**NIFK Nucleolar protein interacting with the FHA domain of MKI67 in Gallus gallus**

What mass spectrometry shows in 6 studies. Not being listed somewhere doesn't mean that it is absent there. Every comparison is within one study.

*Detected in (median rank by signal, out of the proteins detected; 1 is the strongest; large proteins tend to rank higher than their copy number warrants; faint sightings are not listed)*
* DT40 cells: #1100 of 5100 (2 studies, 1000 to 1200)
* midbrain: #1400 of 5800 (1 study)
* chondrogenic micromass culture: #1700 of 5900 (1 study)
* bursa of Fabricius (Gallus gallus with Reticuloendotheliosis virus): #2300 of 5600 (1 study)
* liver: #2900 of 5300 (1 study)

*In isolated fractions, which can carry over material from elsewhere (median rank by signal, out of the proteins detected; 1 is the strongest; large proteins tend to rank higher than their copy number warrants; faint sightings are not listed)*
* DT40 cells, chromatin: #880 of 4200 (1 study)

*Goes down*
* chondrogenic micromass cultures from chicken embryonic limb bud chondroprogenitor cells; day 15 vs day 1 of chondrogenic culture: 2.6x (n=3)
* chondrogenic micromass cultures from chicken embryonic limb bud chondroprogenitor cells; day 6 vs day 1 of chondrogenic culture: 4x (n=3)